== Drosophila melanogaster N-acetylgalactosaminyltransferase 6 (Pgant6) ==

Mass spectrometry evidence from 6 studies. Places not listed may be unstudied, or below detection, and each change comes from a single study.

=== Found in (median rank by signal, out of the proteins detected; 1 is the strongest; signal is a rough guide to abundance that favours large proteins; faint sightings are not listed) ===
* midgut — rank 930 of 2400 (1 study)
* prepupa — rank 3100 of 6900 (1 study)
* S2R+ cells — rank 2700 of 4200 (1 study)
* testis — rank 3900 of 5700 (1 study)

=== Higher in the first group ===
* POLγ exonuclease-deficient mtDNA mutator vs tamas wild-type control, in fat body of third instar Drosophila melanogaster larvae: 6.4× (n=4)

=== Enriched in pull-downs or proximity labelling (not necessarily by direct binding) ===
* Golgi Mgat2-TurboID vs cytosolic V5-TurboID labeling, in NeutrAvidin pull-downs of biotinylated proteins from fat body of Drosophila melanogaster larvae 6 h after wing imaginal disc ablation: quantified only in Golgi Mgat2-TurboID (n=3)
* Golgi Mgat2-TurboID vs lacZ without TurboID, in NeutrAvidin pull-downs of biotinylated proteins from fat body of Drosophila melanogaster larvae 6 h after wing imaginal disc ablation: quantified only in Golgi Mgat2-TurboID (n=3)